## Proteome of human hTERT-BJ-5ta skin fibroblasts, control and ALMS1 knockout, after TGF-β1 stimulation [1-290 of 2321]

hTERT-immortalised BJ-5ta human skin fibroblasts, both unedited and with ALMS1 knocked out by CRISPR-Cas9, were serum-starved overnight and then stimulated with TGF-β1 (2 ng/ml) for 24 h before lysis in RIPA buffer and label-free analysis after in-gel digestion. ALMS1 is a centrosome and ciliary basal-body protein whose loss causes Alström syndrome, a ciliopathy with obesity, diabetes and multi-organ fibrosis. This page pools both genotypes to show what these stimulated fibroblasts contain overall.

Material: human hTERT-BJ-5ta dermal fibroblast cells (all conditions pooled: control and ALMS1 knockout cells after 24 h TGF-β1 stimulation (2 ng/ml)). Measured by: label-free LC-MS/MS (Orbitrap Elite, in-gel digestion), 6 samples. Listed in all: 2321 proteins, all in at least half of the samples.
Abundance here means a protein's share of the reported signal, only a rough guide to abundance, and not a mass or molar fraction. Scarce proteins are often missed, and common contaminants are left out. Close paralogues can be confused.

1. VIM, Vimentin: 20000 ppm
2. GAPDH, Glyceraldehyde-3-phosphate dehydrogenase: 18000 ppm
3. Q53HM9, Elongation factor 1-alpha: 15000 ppm
4. ANXA2, Annexin A2: 14000 ppm
5. HEL-S-99n, Calreticulin, isoform CRA_b: 8600 ppm
6. TUBB, Tubulin beta chain: 8500 ppm
7. SERPINH1, Serpin H1: 8100 ppm
8. CKAP4, Cytoskeleton-associated protein 4, isoform CRA_c: 7100 ppm
9. ENO1, Alpha-enolase: 6500 ppm
10. HEL-S-269, Protein disulfide-isomerase: 6400 ppm
11. MYH9, Myosin, heavy polypeptide 9, non-muscle, isoform CRA_a: 5700 ppm
12. ALDOA, Fructose-bisphosphate aldolase A: 5700 ppm
13. PPIB, Peptidyl-prolyl cis-trans isomerase B: 5700 ppm
14. PDIA3, Protein disulfide-isomerase A3: 5500 ppm
15. HSPB1, Heat shock protein beta-1: 5400 ppm
16. LDHA, L-lactate dehydrogenase A chain: 5300 ppm
17. CANX, Calnexin: 5300 ppm
18. FLNA, Filamin-A: 5200 ppm
19. TPI1, Triosephosphate isomerase: 5100 ppm
20. ANXA1, Annexin A1: 5000 ppm
21. HSP90AB1, Heat shock protein 90kDa alpha (Cytosolic), class B member 1, isoform CRA_a: 4900 ppm
22. ITGB1, Integrin beta-1: 4600 ppm
23. HEL-S-30, Pyruvate kinase: 4500 ppm
24. TRAP1, Heat shock protein 75 kDa, mitochondrial: 4500 ppm
25. TAGLN, Transgelin: 4200 ppm
26. HSP90AA1, Heat shock protein HSP 90-alpha: 4000 ppm
27. YWHAZ, Epididymis luminal protein 4: 3900 ppm
28. CFL1, Cofilin-1: 3900 ppm
29. P4HB, Protein disulfide-isomerase: 3800 ppm
30. PFN1, Profilin-1: 3600 ppm
31. RTN4, Reticulon-4: 3500 ppm
32. EEF2, Elongation factor 2: 3500 ppm
33. PDIA6, Protein disulfide-isomerase A6: 3200 ppm
34. TUBA4A, Tubulin alpha-4A chain: 3200 ppm
35. HEL-S-271, ATP synthase subunit beta: 3000 ppm
36. TUBB4B, Tubulin beta-4B chain: 3000 ppm
37. HEL-S-68p, Phosphoglycerate kinase: 2900 ppm
38. ATP5F1A, ATP synthase F(1) complex subunit alpha, mitochondrial: 2800 ppm
39. CAV1, Caveolin: 2700 ppm
40. CD63, CD63 antigen: 2700 ppm
41. TKT, Transketolase: 2700 ppm
42. VDAC1, Non-selective voltage-gated ion channel VDAC1: 2600 ppm
43. VCL, Vinculin: 2600 ppm
44. CTSB, Cathepsin B, isoform CRA_a: 2600 ppm
45. MSN, Moesin: 2600 ppm
46. RPN1, Dolichyl-diphosphooligosaccharide--protein glycosyltransferase subunit 1: 2500 ppm
47. ACTN4, Actinin alpha 4 isoform 1: 2500 ppm
48. NPM1, Nucleophosmin: 2500 ppm
49. COL1A1, Collagen alpha-1(I) chain: 2500 ppm
50. HSPD1, Heat shock 60kDa protein 1 (Chaperonin), isoform CRA_a: 2500 ppm
51. CAVIN1, Caveolae-associated protein 1: 2500 ppm
52. CD44, CD44 antigen: 2400 ppm
53. ACTN1, Actinin, alpha 1, isoform CRA_a: 2400 ppm
54. LRRC59, Leucine-rich repeat-containing protein 59: 2400 ppm
55. RPSA, 40S ribosomal protein SA: 2400 ppm
56. TAGLN2, Transgelin-2: 2200 ppm
57. HNRNPK, Heterogeneous nuclear ribonucleoprotein K: 2200 ppm
58. VCP, Transitional endoplasmic reticulum ATPase: 2200 ppm
59. PRDX6, Peroxiredoxin-6: 2200 ppm
60. MDH2, Malate dehydrogenase: 2200 ppm
61. CYB5R3, NADH-cytochrome b5 reductase 3: 2100 ppm
62. CAP1, Adenylyl cyclase-associated protein: 2100 ppm
63. CALD1, Caldesmon: 2000 ppm
64. ZYX, Zyxin: 2000 ppm
65. ERP70, Protein disulfide-isomerase A4: 2000 ppm
66. VDAC2, Voltage-dependent anion channel 2, isoform CRA_a: 2000 ppm
67. Q53G35, Phosphoglycerate mutase: 2000 ppm
68. A8K4Z4, 60S acidic ribosomal protein P0: 1900 ppm
69. TXNDC5, Thioredoxin domain-containing protein 5: 1900 ppm
70. EEF1D, Elongation factor 1-delta: 1900 ppm
71. HEL2, Epididymis luminal protein 2: 1900 ppm
72. B4DJ30, cDNA FLJ61290, highly similar to Neutral alpha-glucosidase AB: 1800 ppm
73. LGALS1, Galectin-1: 1800 ppm
74. THY1, Thy-1 membrane glycoprotein: 1800 ppm
75. HEL-117, Ubiquitin carboxyl-terminal hydrolase: 1800 ppm
76. COL1A2, Collagen type I alpha 2 isoform 1: 1800 ppm
77. B4DJQ5, cDNA FLJ59211, highly similar to Glucosidase 2 subunit beta: 1800 ppm
78. LDHB, L-lactate dehydrogenase B chain: 1700 ppm
79. FLNC, Filamin-C: 1700 ppm
80. HSPA9, Stress-70 protein, mitochondrial: 1700 ppm
81. CLIC1, Chloride intracellular channel protein 1: 1700 ppm
82. Q59E93, Aminopeptidase: 1700 ppm
83. RPL7, Ribosomal protein L7, isoform CRA_a: 1700 ppm
84. YWHAB, 14-3-3 protein beta/alpha: 1700 ppm
85. RAN, GTP-binding nuclear protein Ran: 1700 ppm
86. CSRP1, Cysteine and glycine-rich protein 1: 1600 ppm
87. DDOST, Dolichyl-diphosphooligosaccharide--protein glycosyltransferase 48 kDa subunit: 1600 ppm
88. RACK1, Small ribosomal subunit protein RACK1: 1600 ppm
89. B2R774, cDNA, FLJ93313, highly similar to Homo sapiens lectin, mannose-binding, 1 (LMAN1), mRNA: 1600 ppm
90. RPL18, 60S ribosomal protein L18: 1600 ppm
91. FKBP10, Peptidyl-prolyl cis-trans isomerase FKBP10: 1600 ppm
92. EEF1G, Elongation factor 1-gamma: 1500 ppm
93. YBX1, Y-box-binding protein 1: 1500 ppm
94. AHNAK, Neuroblast differentiation-associated protein AHNAK: 1500 ppm
95. PTBP1, Polypyrimidine tract-binding protein 1: 1500 ppm
96. LAMP1, Lysosomal-associated membrane protein 1, isoform CRA_a: 1500 ppm
97. ARHGDIA, Rho GDP-dissociation inhibitor 1: 1500 ppm
98. RPS3, Small ribosomal subunit protein uS3: 1400 ppm
99. RPS8, 40S ribosomal protein S8: 1400 ppm
100. RPL13, Large ribosomal subunit protein eL13: 1400 ppm
101. HSPA1B, Heat shock 70 kDa protein 1B: 1400 ppm
102. TLN1, Talin-1: 1400 ppm
103. RAB7A, Ras-related protein Rab-7a: 1400 ppm
104. AKR1B1, Aldo-keto reductase family 1 member B1: 1400 ppm
105. RPL8, Large ribosomal subunit protein uL2: 1400 ppm
106. TALDO1, Transaldolase: 1400 ppm
107. ARPC5, Actin-related protein 2/3 complex subunit 5: 1300 ppm
108. SSR4, Translocon-associated protein subunit delta: 1300 ppm
109. TUBB6, Tubulin beta-6 chain: 1300 ppm
110. PHB2, Prohibitin-2: 1300 ppm
111. RPS3A, Small ribosomal subunit protein eS1: 1300 ppm
112. RPS2, Small ribosomal subunit protein uS5: 1300 ppm
113. HNRNPM, Heterogeneous nuclear ribonucleoprotein M: 1300 ppm
114. CLIC4, Chloride intracellular channel protein: 1200 ppm
115. MYOF, Myoferlin: 1200 ppm
116. PLS3, Plastin-3: 1200 ppm
117. PLIN3, Perilipin-3: 1200 ppm
118. RPS7, Small ribosomal subunit protein eS7: 1200 ppm
119. ACTR3, ARP3 actin-related protein 3 homolog (Yeast), isoform CRA_a: 1200 ppm
120. RRBP1, p180/ribosome receptor: 1200 ppm
121. SFPQ, Splicing factor, proline- and glutamine-rich: 1200 ppm
122. BSG, Basigin: 1200 ppm
123. RPS6, 40S ribosomal protein S6: 1200 ppm
124. hCG_1991735, HCG1991735, isoform CRA_a: 1200 ppm
125. RPS14, Small ribosomal subunit protein uS11: 1100 ppm
126. NCL, Nucleolin, isoform CRA_b: 1100 ppm
127. PA2G4, Proliferation-associated 2G4, 38kDa, isoform CRA_a: 1100 ppm
128. CNN2, Calponin: 1100 ppm
129. B2RBR9, cDNA, FLJ95650, highly similar to Homo sapiens karyopherin (importin) beta 1 (KPNB1), mRNA: 1100 ppm
130. RAB5C, Ras-related protein Rab-5C: 1100 ppm
131. CAPZA1, F-actin-capping protein subunit alpha-1: 1100 ppm
132. EHD2, EH-domain containing 2, isoform CRA_a: 1100 ppm
133. PRDX4, Peroxiredoxin-4: 1100 ppm
134. PCBP2, Poly(rC)-binding protein 2: 1100 ppm
135. FH, Fumarate hydratase isoform 1: 1100 ppm
136. RPL7A, Large ribosomal subunit protein eL8: 1100 ppm
137. ESYT1, Extended synaptotagmin-1: 1100 ppm
138. UBA1, Ubiquitin-like modifier-activating enzyme 1: 1100 ppm
139. ATP1A1, Sodium/potassium-transporting ATPase subunit alpha-1: 1100 ppm
140. LASP1, LIM and SH3 domain protein 1: 1100 ppm
141. HNRNPU, Heterogeneous nuclear ribonucleoprotein U: 1100 ppm
142. COL6A1, Collagen alpha-1(VI) chain: 1000 ppm
143. TUFM, Elongation factor Tu, mitochondrial: 1000 ppm
144. RPS5, Small ribosomal subunit protein uS7: 1000 ppm
145. ATL3, Atlastin-3: 1000 ppm
146. CCT3, T-complex protein 1 subunit gamma: 1000 ppm
147. TMED9, Transmembrane emp24 domain-containing protein 9: 1000 ppm
148. HNRPD, Heterogeneous nuclear ribonucleoprotein D (AU-rich element RNA binding protein 1, 37kDa), isoform CRA_d: 1000 ppm
149. FSCN1, Fascin: 1000 ppm
150. HEXB, Beta-hexosaminidase subunit beta: 1000 ppm
151. MARCKS, Myristoylated alanine-rich C-kinase substrate: 1000 ppm
152. RPL17, Large ribosomal subunit protein uL22: 1000 ppm
153. CD59, CD59 glycoprotein: 1000 ppm
154. RPL10A, Large ribosomal subunit protein uL1: 1000 ppm
155. SYNCRIP, Heterogeneous nuclear ribonucleoprotein Q: 1000 ppm
156. GSN, Gelsolin: 980 ppm
157. CD81, Tetraspanin: 980 ppm
158. MYDGF, Myeloid-derived growth factor: 980 ppm
159. Q9HBB3, 60S ribosomal protein L6: 980 ppm
160. YWHAQ, 14-3-3 protein theta: 980 ppm
161. FHL1, Four and a half LIM domains protein 1: 970 ppm
162. UGDH, UDP-glucose 6-dehydrogenase: 970 ppm
163. LMNA, Prelamin-A/C: 970 ppm
164. RPL11, Large ribosomal subunit protein uL5: 970 ppm
165. THBS1, Thrombospondin-1: 960 ppm
166. RPL12, Large ribosomal subunit protein uL11: 950 ppm
167. PGRMC2, Membrane-associated progesterone receptor component 2: 950 ppm
168. GPI, Glucose-6-phosphate isomerase: 940 ppm
169. DPYSL3, Dihydropyrimidinase-related protein 3: 940 ppm
170. GOT2, Aspartate aminotransferase: 930 ppm
171. ERP44, Endoplasmic reticulum resident protein 44: 930 ppm
172. B7Z3K9, Fructose-bisphosphate aldolase: 920 ppm
173. ARF4, ADP-ribosylation factor 4: 920 ppm
174. RPL19, Large ribosomal subunit protein eL19: 910 ppm
175. A0A140VJG8, Testicular tissue protein Li 42: 910 ppm
176. MYL6, Myosin light polypeptide 6: 910 ppm
177. XRCC6, X-ray repair cross-complementing protein 6: 910 ppm
178. RPS18, Small ribosomal subunit protein uS13: 900 ppm
179. EIF4A1, Eukaryotic initiation factor 4A-I: 900 ppm
180. RPS9, 40S ribosomal protein S9: 900 ppm
181. CCT8, T-complex protein 1 subunit theta: 890 ppm
182. PLOD1, Procollagen-lysine,2-oxoglutarate 5-dioxygenase 1: 890 ppm
183. CS, Citrate synthase: 890 ppm
184. TRIM28, Transcription intermediary factor 1-beta: 890 ppm
185. HEL-S-100n, Chaperonin containing TCP1, subunit 2 (Beta), isoform CRA_b: 890 ppm
186. HYOU1, Hypoxia up-regulated protein 1: 880 ppm
187. STX7, Syntaxin-7: 880 ppm
188. ATP1B3, Sodium/potassium-transporting ATPase subunit beta-3: 870 ppm
189. RPL5, Ribosomal protein L5, isoform CRA_c: 860 ppm
190. PPP2R1A, Protein phosphatase 2 (Formerly 2A), regulatory subunit A (PR 65), alpha isoform: 860 ppm
191. VDAC3, Non-selective voltage-gated ion channel VDAC3: 860 ppm
192. RPS4X, 40S ribosomal protein S4: 860 ppm
193. A0A109NGN6, Proteasome subunit alpha type: 850 ppm
194. P3H1, Prolyl 3-hydroxylase 1: 850 ppm
195. SEPTIN2, Septin-2: 850 ppm
196. TMEM43, Transmembrane protein 43 isoform 1: 850 ppm
197. HMGB1, High-mobility group box 1, isoform CRA_a: 840 ppm
198. B4DLV7, Rab GDP dissociation inhibitor: 840 ppm
199. SEPT7, Septin-7: 840 ppm
200. XRCC5, X-ray repair cross-complementing protein 5: 830 ppm
201. KHSRP, Far upstream element-binding protein 2: 830 ppm
202. ACTG1, Actin, cytoplasmic 2: 820 ppm
203. SEC22B, Vesicle-trafficking protein SEC22b: 820 ppm
204. RPS13, Small ribosomal subunit protein uS15: 820 ppm
205. PRDX3, Thioredoxin-dependent peroxide reductase, mitochondrial: 810 ppm
206. RAB2, RAB2, member RAS oncogene family, isoform CRA_a: 810 ppm
207. A8K7T4, cDNA FLJ75774, highly similar to Homo sapiens lectin, mannose-binding 2 (LMAN2), mRNA: 810 ppm
208. TUBA1C, Tubulin alpha chain: 810 ppm
209. SCARB2, Scavenger receptor class B, member 2, isoform CRA_a: 800 ppm
210. HDLBP, High density lipoprotein binding protein (Vigilin), isoform CRA_a: 800 ppm
211. ITGA2, Integrin alpha-2: 800 ppm
212. PCBP1, Poly(rC)-binding protein 1: 790 ppm
213. HEL-S-34, Epididymis secretory protein Li 34: 790 ppm
214. SLC3A2, Amino acid transporter heavy chain SLC3A2: 790 ppm
215. A8K6Q8, cDNA FLJ75881, highly similar to Homo sapiens transferrin receptor (p90, CD71) (TFRC), mRNA: 790 ppm
216. GLUD1, Epididymis tissue sperm binding protein Li 18mP: 790 ppm
217. HEL-S-276, Proteasome subunit alpha type: 790 ppm
218. RPS16, Small ribosomal subunit protein uS9: 790 ppm
219. SEPTIN9, Septin-9: 790 ppm
220. ATP2A2, ATPase Ca++ transporting cardiac muscle slow twitch 2 isoform 1: 780 ppm
221. RAB11B, Ras-related protein Rab-11B: 780 ppm
222. HEL-S-69, Epididymis secretory protein Li 69: 770 ppm
223. RPL9, Large ribosomal subunit protein uL6: 770 ppm
224. CYB5B, Cytochrome b5 type B: 770 ppm
225. P4HA1, Prolyl 4-hydroxylase subunit alpha-1: 770 ppm
226. VAT1, Vesicle amine transport protein 1 homolog (T californica), isoform CRA_a: 760 ppm
227. YWHAG, 14-3-3 protein gamma: 760 ppm
228. ERP29, Endoplasmic reticulum resident protein 29: 760 ppm
229. RPLP1, Ribosomal protein, large, P1, isoform CRA_a: 760 ppm
230. RPL30, Ribosomal protein L30, isoform CRA_b: 760 ppm
231. CTNNA1, Catenin alpha-1: 750 ppm
232. B4DWA6, cDNA FLJ60094, highly similar to F-actin capping protein subunit beta: 750 ppm
233. SEPTIN11, Septin-11: 750 ppm
234. FN1, Fibronectin 1, isoform CRA_n: 750 ppm
235. RPL13A, 60S ribosomal protein L13a: 750 ppm
236. CCT4, T-complex protein 1 subunit delta: 740 ppm
237. EEF1B2, Eukaryotic translation elongation factor 1 beta 2, isoform CRA_a: 730 ppm
238. DPYSL2, Dihydropyrimidinase-related protein 2: 730 ppm
239. PCNA, Proliferating cell nuclear antigen: 730 ppm
240. RAB14, Ras-related protein Rab-14: 730 ppm
241. APMAP, Adipocyte plasma membrane-associated protein: 730 ppm
242. NIBAN2, Protein Niban 2: 720 ppm
243. SLC25A3, Solute carrier family 25 (Mitochondrial carrier phosphate carrier), member 3, isoform CRA_a: 720 ppm
244. COPG1, Coatomer subunit gamma-1: 720 ppm
245. B2RCX0, cDNA, FLJ96345, Homo sapiens SET translocation (myeloid leukemia-associated) (SET),mRNA: 720 ppm
246. OAT, Ornithine aminotransferase, mitochondrial: 710 ppm
247. IPO5, Importin-5: 710 ppm
248. KHDRBS1, KH domain-containing, RNA-binding, signal transduction-associated protein 1: 710 ppm
249. RPS20, Small ribosomal subunit protein uS10: 710 ppm
250. PSMD2, 26S proteasome non-ATPase regulatory subunit 2: 710 ppm
251. CCT6A, Chaperonin containing TCP1, subunit 6A (Zeta 1), isoform CRA_a: 710 ppm
252. B2R6N9, cDNA, FLJ93042, highly similar to Homo sapiens signal sequence receptor, alpha (translocon-associated protein alpha) (SSR1), mRNA: 710 ppm
253. PSMA2, Proteasome subunit alpha type-2: 710 ppm
254. CAPNS1, Calpain small subunit 1: 710 ppm
255. EIF4G1, Eukaryotic translation initiation factor 4 gamma 1: 690 ppm
256. UQCRC1, Cytochrome b-c1 complex subunit 1, mitochondrial: 690 ppm
257. PDLIM7, PDZ and LIM domain protein 7: 690 ppm
258. U2AF2, Splicing factor U2AF 65 kDa subunit: 690 ppm
259. BCAP31, B-cell receptor-associated protein 31: 690 ppm
260. NME1-NME2, Nucleoside diphosphate kinase: 680 ppm
261. HSD17B12, Very-long-chain 3-oxoacyl-CoA reductase: 680 ppm
262. COL6A3, Collagen, type VI, alpha 3: 680 ppm
263. CLTC, Clathrin heavy chain: 680 ppm
264. ACADVL, Very long-chain specific acyl-CoA dehydrogenase, mitochondrial: 680 ppm
265. AP2B1, AP complex subunit beta: 680 ppm
266. PLP2, Proteolipid protein 2: 680 ppm
267. NAP1L1, Nucleosome assembly protein 1-like 1, isoform CRA_a: 670 ppm
268. RPL28, 60S ribosomal protein L28: 670 ppm
269. TPT1, Translationally-controlled tumor protein: 670 ppm
270. GNAI2, Guanine nucleotide-binding protein G(i) subunit alpha-2: 670 ppm
271. SLC25A5, SLC25A5 protein: 670 ppm
272. ASPH, Aspartyl/asparaginyl beta-hydroxylase: 670 ppm
273. COPB1, Coatomer subunit beta: 660 ppm
274. A8K8U1, cDNA FLJ77762, highly similar to Homo sapiens cullin-associated and neddylation-dissociated 1 (CAND1), mRNA: 660 ppm
275. ACTR1A, Alpha-centractin: 650 ppm
276. VAPA, Vesicle-associated membrane protein-associated protein A: 650 ppm
277. PTGES3, Prostaglandin E synthase 3 (Cytosolic), isoform CRA_c: 650 ppm
278. PSMA1, Proteasome subunit alpha type-1: 650 ppm
279. RNH1, Ribonuclease inhibitor: 650 ppm
280. MAP4, Microtubule-associated protein 4: 640 ppm
281. MDH1, Malate dehydrogenase, cytoplasmic: 640 ppm
282. Q8WVX7, Ribosomal protein S19: 640 ppm
283. RPL3, Large ribosomal subunit protein uL3: 630 ppm
284. PGRMC1, PGRMC1 protein: 630 ppm
285. A8K690, cDNA FLJ76863, highly similar to Homo sapiens stress-induced-phosphoprotein 1 (Hsp70/Hsp90-organizing protein) (STIP1), mRNA: 630 ppm
286. CAVIN3, Caveolae-associated protein 3: 630 ppm
287. PSMA6, Proteasome subunit alpha type: 620 ppm
288. TICAM2, TIR domain-containing adapter molecule 2: 620 ppm
289. ATP5PO, ATP synthase peripheral stalk subunit OSCP, mitochondrial: 620 ppm
290. RAC1, Ras-related C3 botulinum toxin substrate 1: 620 ppm

The most abundant proteins are cytoskeletal (vimentin, tubulins, filamin A, non-muscle myosin 9, transgelin), glycolytic enzymes and ER folding factors, including the collagen chaperone serpin H1 (HSP47), cyclophilin B, PDIA3 and P4HB. Together with caveolin and integrin β1, this fits a matrix-producing fibroblast exposed to TGF-β. Because the material is a RIPA-soluble lysate, insoluble extracellular matrix such as fibrillar collagen is likely underrepresented.